UAP1 – UDP-N-acetylhexosamine pyrophosphorylase, Macaca mulatta

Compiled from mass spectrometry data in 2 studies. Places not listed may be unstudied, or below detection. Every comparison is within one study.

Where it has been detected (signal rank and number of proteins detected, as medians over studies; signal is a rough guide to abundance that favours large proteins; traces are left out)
* pancreas  no. 760 of 5300 (1 study)
* seminal plasma  no. 620 of 1600 (1 study)
* kidney  no. 1300 of 5900 (1 study)
* stomach  no. 1900 of 6600 (1 study)
* uterus  no. 1800 of 4800 (1 study)
* cecum  no. 2100 of 6500 (1 study)
* skin of back  no. 2100 of 5300 (1 study)
* duodenum  no. 2300 of 5900 (1 study)
* aortic arch  no. 2300 of 4800 (1 study)
* ovary  no. 2200 of 4400 (1 study)
* hippocampus  no. 2600 of 5800 (1 study)
* pituitary gland  no. 3100 of 7200 (1 study)
* hypothalamus  no. 2800 of 6100 (1 study)
* liver  no. 2700 of 4900 (1 study)
* carotid artery  no. 2600 of 4500 (1 study)
* adrenal gland  no. 3300 of 7100 (1 study)
* lung  no. 3100 of 6200 (1 study)
* supramarginal gyrus  no. 3200 of 6200 (1 study)
* thyroid gland  no. 3000 of 5000 (1 study)
* spleen  no. 3600 of 6400 (1 study)
* superior temporal gyrus  no. 3600 of 6000 (1 study)
* ileocecum  no. 3500 of 5300 (1 study)
* frontal pole  no. 3700 of 6000 (1 study)
* thymus  no. 4100 of 6800 (1 study)